Chlorocebus sabaeus NEIL2 (Nei like DNA glycosylase 2) [A0A0D9RWK6]

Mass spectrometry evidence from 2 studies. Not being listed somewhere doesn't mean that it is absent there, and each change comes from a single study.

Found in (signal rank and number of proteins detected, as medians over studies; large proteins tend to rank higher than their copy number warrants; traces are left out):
Vero E6 cells: rank 3900 of 6100 (1 study)
Vero E6 cells (Chlorocebus sabaeus with Severe acute respiratory syndrome coronavirus 2): rank 3900 of 6100 (1 study)
COS-7 cells: rank 5300 of 7900 (1 study)